Proteome of FACS-sorted MADM-labelled cortical neurons from newborn mouse cerebral cortex (rows 1–357 of 1431)

Green fluorescent cells labelled by Mosaic Analysis with Double Markers (MADM) were sorted by FACS from the cerebral cortex of newborn mice and their proteins profiled. Labelling was driven by Emx1-Cre, which marks the dorsal forebrain lineage that gives rise to cortical projection neurons. The samples combine control animals and animals in which Cdk5r1 was deleted. Cdk5r1 encodes p35, the neuron-specific activator of cyclin-dependent kinase 5, which is usually regarded as needed cell-autonomously for radial migration of newborn neurons. Cdk5r1 was deleted either sparsely, in the green-labelled cells, or throughout the cortex. In this study, sparse deletion changed the neurons' proteome and migration far less than global deletion, which indicates that tissue-wide effects outweigh p35's cell-intrinsic role.

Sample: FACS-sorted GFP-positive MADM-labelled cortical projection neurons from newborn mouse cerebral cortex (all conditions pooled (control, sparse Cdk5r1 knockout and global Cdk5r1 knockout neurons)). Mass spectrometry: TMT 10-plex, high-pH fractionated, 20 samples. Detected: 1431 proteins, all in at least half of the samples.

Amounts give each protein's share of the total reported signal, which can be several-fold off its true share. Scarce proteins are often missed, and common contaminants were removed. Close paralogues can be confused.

rank	gene	abundance (%)
1	H1-3	3.4
2	Eef1a1	2
3	Hist1h2bp/H2bc12/H2bc3/…	2
4	Eno1	1.4
5	Hspa8	1.4
6	H3c2/H3c1	1.2
7	Gapdh	1.2
8	Tuba1c/Tuba1a/Tuba1b/…	1.1
9	H1-5	1.1
10	Actg1	1.1
11	Hsp90ab1	1
12	Hist1h2ap/Hist1h2ao/Hist1h2an/…	1
13	H4c1	1
14	Vim	0.99
15	Eef2	0.77
16	Npm1	0.72
17	Ywhae	0.69
18	Ncl	0.68
19	Hspa5	0.66
20	Calr	0.66
21	Hsp90b1	0.62
22	Ahnak	0.57
23	Prdx1	0.56
24	Lgals1	0.55
25	Aldoa	0.51
26	Pgk1	0.51
27	Tmsb10	0.47
28	Nme2	0.47
29	Pdia3	0.45
30	Hnrnpu	0.44
31	Pkm	0.44
32	P4hb	0.42
33	Mdh2	0.42
34	Anxa2	0.42
35	Rps4x	0.41
36	H1-2	0.41
37	Hnrnpa1	0.4
38	Rpl6	0.4
39	Rps11	0.39
40	Myh9	0.38
41	Anxa5	0.38
42	Ywhaz	0.37
43	Hsp90aa1	0.36
44	Rps3a	0.36
45	Hnrnpa2b1	0.36
46	Rps9	0.36
47	Hnrnpa0	0.36
48	Tubb4b/Tubb4a	0.35
49	Rps27a/Uba52/Ubb/…	0.35
50	Hnrnpab	0.34
51	Lmnb1	0.33
52	Vcp	0.33
53	Rps18	0.32
54	Plec	0.32
55	Rpl7	0.32
56	Hspd1	0.32
57	Tkt	0.32
58	Rpl3	0.31
59	Atp5f1a	0.31
60	Hnrnpk	0.31
61	S100a6	0.31
62	Msn	0.3
63	Eef1g	0.29
64	H1-0	0.29
65	Rps3	0.29
66	Pfn1	0.29
67	Prdx2	0.29
68	Uba1	0.28
69	Hspe1	0.28
70	Ppia	0.28
71	Cfl1	0.28
72	Lmna	0.28
73	Hmgb1	0.28
74	Sod1	0.27
75	Flna	0.27
76	Ldha	0.26
77	Cct6a	0.26
78	Stip1	0.26
79	H1-1	0.26
80	Sfpq	0.26
81	Canx	0.25
82	Cct8	0.25
83	Slc25a4	0.25
84	Pebp1	0.25
85	Hmgb2	0.24
86	Ran/Rasl2-9	0.24
87	Fasn	0.24
88	Rpl4	0.24
89	Dpysl2	0.22
90	Anp32a/Anp32c	0.22
91	Vcl	0.22
92	Cltc	0.22
93	Fabp7	0.22
94	Serpinh1	0.21
95	Atp5f1b	0.21
96	Map1b	0.21
97	Eif4a1	0.21
98	Tpm3	0.21
99	Anxa1	0.21
100	Rpl12	0.21
101	Rps2	0.2
102	Hnrnpm	0.2
103	Trim28	0.2
104	Hspa4	0.2
105	Dpysl3	0.2
106	Tpi1	0.2
107	Pa2g4	0.2
108	Ppib	0.2
109	Cct5	0.2
110	Rpl24	0.2
111	Dync1h1	0.2
112	Hnrnpd	0.2
113	Stmn1	0.19
114	Got2	0.19
115	Eif5a/Eif5a2	0.19
116	Cct2	0.19
117	Rpl35a	0.19
118	Mapt	0.19
119	Tubb3	0.19
120	Rpl10a	0.19
121	Hspa9	0.18
122	Tcp1	0.18
123	Nasp	0.18
124	Pcna	0.18
125	Pdia4	0.18
126	Pgam1/Pgam2	0.18
127	Cct7	0.18
128	S100a4	0.18
129	Ldhb	0.17
130	Ddx5	0.17
131	Pabpc1	0.17
132	Taldo1	0.17
133	Actn4	0.17
134	Rplp0	0.16
135	Rab1a	0.16
136	Mdh1	0.16
137	Rps10	0.16
138	Rpl13	0.16
139	Cct4	0.16
140	Ssb	0.15
141	Vdac1	0.15
142	Kpnb1	0.15
143	Cct3	0.15
144	Ckb	0.15
145	Eif3a	0.15
146	Ywhag	0.15
147	Xpo1	0.15
148	Top2b	0.15
149	Hmgn2	0.15
150	Snrpn/Snrpb	0.15
151	Tln1	0.15
152	Rpl23a	0.14
153	Tubb2a	0.14
154	Rpl21	0.14
155	Rpn1	0.14
156	Eef1b	0.13
157	Rpl5	0.13
158	Ppid	0.13
159	Baz1b	0.13
160	H1-4	0.13
161	Gstp1/Gstp2	0.13
162	Rps15a	0.13
163	Myh10	0.13
164	Immt	0.13
165	Pcbp2	0.13
166	Tubb5	0.13
167	Rps16	0.13
168	Prpf19	0.13
169	Slc25a5	0.13
170	Park7	0.13
171	Rpl7a	0.13
172	Cttn	0.12
173	Rpl14	0.12
174	Serbp1	0.12
175	Ddx39b	0.12
176	Clta	0.12
177	Dhx9	0.12
178	Calm3/Calm2/Calm1/…	0.12
179	Txn	0.12
180	Idh1	0.12
181	Vars1	0.12
182	Hnrnpc	0.12
183	Rps23	0.12
184	Rps7	0.12
185	Rps13	0.12
186	Hsph1	0.12
187	Map2	0.12
188	Sptan1	0.12
189	Phgdh	0.11
190	Rpl18a	0.11
191	Matr3	0.11
192	Snrpb2	0.11
193	Coro1c	0.11
194	Rps24	0.11
195	Psmc4	0.11
196	Hdgf	0.11
197	Aldoc	0.11
198	Psat1	0.11
199	Psma3	0.11
200	Ipo5	0.11
201	Rrbp1	0.11
202	Flnb	0.11
203	Psmd2	0.11
204	Smarcc2	0.11
205	Ppp2r1a	0.11
206	Gmpr	0.11
207	Akr1b1	0.1
208	Vdac2	0.1
209	Strap	0.1
210	Shmt2	0.1
211	Rpl36a	0.1
212	Mapre1	0.1
213	Naca	0.1
214	Rps17	0.1
215	Gspt1/Gspt2	0.1
216	Rpl23	0.1
217	Phb2	0.1
218	Hint1	0.1
219	Atp5po	0.099
220	Hyou1	0.099
221	Bzw1	0.099
222	Atic	0.099
223	Rad23b	0.099
224	Puf60	0.099
225	Wdr1	0.098
226	Hp1bp3	0.097
227	Gdi2	0.096
228	Ckap4	0.096
229	Ddx1	0.096
230	Psma4	0.096
231	Psmd3	0.095
232	Khsrp	0.093
233	Set	0.093
234	Psmd11	0.093
235	Rpl31	0.093
236	Psip1	0.093
237	Smc1a	0.092
238	Dek	0.092
239	Glud1	0.092
240	Eloc	0.092
241	Caprin1	0.092
242	Pgd	0.091
243	Hadha	0.091
244	Elob	0.09
245	Mybbp1a	0.09
246	Ybx1	0.09
247	Lrrc59	0.09
248	Rcc2	0.09
249	Ddx3x/Ddx3y/D1Pas1	0.089
250	Psmd12	0.089
251	Yars1	0.089
252	Tpr	0.089
253	Ahcy	0.089
254	Rps8	0.088
255	Cycs/Cyct	0.088
256	Rtn4	0.088
257	Aars1	0.088
258	Uqcrc2	0.086
259	Khdrbs3	0.086
260	H2ax/H2ac21	0.086
261	Thrap3	0.085
262	Acat1	0.085
263	Raly	0.085
264	Rpl26	0.085
265	Sae1	0.085
266	Prdx6	0.084
267	Psmc5	0.083
268	Nudc	0.083
269	Fubp1	0.083
270	Eftud2	0.083
271	Sf3a1	0.082
272	Pfn2	0.082
273	Rpl34	0.082
274	Ktn1	0.082
275	Ap2b1	0.081
276	Dpysl5	0.081
277	Calu	0.081
278	Eif3c	0.081
279	Gpi	0.081
280	Gsto1	0.081
281	Rplp2	0.081
282	Serpinb6	0.08
283	Rab2a/Rab2b	0.08
284	Rpl13a	0.08
285	Elavl1	0.08
286	Fh	0.079
287	Fbl	0.079
288	Septin7	0.079
289	Rtn1	0.078
290	Gcn1	0.077
291	Rps25	0.077
292	Gap43	0.077
293	Gsn	0.077
294	Ndufa4	0.076
295	Cap1	0.076
296	Rps19	0.076
297	Gsr	0.076
298	Adprh	0.075
299	Psmb5	0.075
300	Abce1	0.075
301	Fscn1	0.075
302	Sptbn1	0.075
303	Vdac3	0.075
304	Hnrnpl	0.074
305	Ube2n	0.074
306	Ywhah	0.074
307	Nedd4	0.074
308	Actr2	0.073
309	Rpl27a	0.073
310	Ddah2	0.073
311	Cox7a2	0.073
312	Ak2	0.073
313	Sec31a	0.072
314	Tars1	0.072
315	Eif3f	0.072
316	Psma1	0.072
317	Ilf3	0.072
318	Fdps	0.072
319	Ipo9	0.071
320	Top1	0.071
321	Map4	0.071
322	Hnrnpdl	0.071
323	Parp1	0.07
324	Gars1	0.07
325	Phb1	0.07
326	Nudt21	0.07
327	Snd1	0.069
328	Iqgap1	0.069
329	Ube2l3	0.068
330	Tpm4	0.068
331	Rpl8	0.068
332	Rpl35	0.068
333	Rpl18	0.068
334	Rars1	0.068
335	Phpt1	0.067
336	Esd	0.067
337	Ddx21	0.067
338	Paics	0.067
339	Rpl17	0.066
340	Slc25a3	0.066
341	Aldh2	0.066
342	Ywhaq	0.066
343	Ruvbl1	0.066
344	Sf3b1	0.066
345	Ptbp1	0.065
346	Ganab	0.065
347	Tmpo	0.065
348	Psmc3	0.065
349	Cstb	0.065
350	Basp1	0.065
351	Rps6	0.065
352	Glrx3	0.065
353	Rhoa	0.065
354	Ubtf	0.065
355	Oxct1	0.064
356	Dclk1	0.064
357	Eif3l	0.064

Values are shares of the total protein signal, not absolute amounts. Histones, nucleophosmin and nucleolin lead the list alongside translation elongation factors, glycolytic enzymes, chaperones and tubulin, as expected for small, nucleus-rich newborn cells. Vimentin, galectin-1 and annexin A2 are also prominent. These proteins are more typical of progenitors, glia or non-neural cells than of mature neurons, so the sorted population may not be purely neuronal.